## Negative-mode lipid species in latex of Hevea guianensis

Latex was tapped from seven-year-old Hevea guianensis trees growing in a Hevea species collection in Sumatra. These trees were rarely tapped and were sampled on the same morning as other Hevea species. Lipids were extracted with chloroform and methanol and identified by liquid chromatography–tandem mass spectrometry in negative ion mode, with no preservatives added to the latex beforehand.

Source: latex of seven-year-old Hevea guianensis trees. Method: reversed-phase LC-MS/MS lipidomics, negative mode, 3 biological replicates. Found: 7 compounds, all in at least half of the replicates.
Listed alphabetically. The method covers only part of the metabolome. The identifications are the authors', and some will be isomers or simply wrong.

FA 24:0;(2OH)
PA 16:0_18:1
PA 18:0_18:1
PA 18:1_18:1
PA 18:1_18:2
PA 18:2_18:2
PI 16:0_18:2

The lipids detected are mainly phosphatidic acids with C16 and C18 chains, plus one phosphatidylinositol and a 2-hydroxylated very-long-chain fatty acid. Neutral lipids such as triacylglycerols are not captured in negative mode.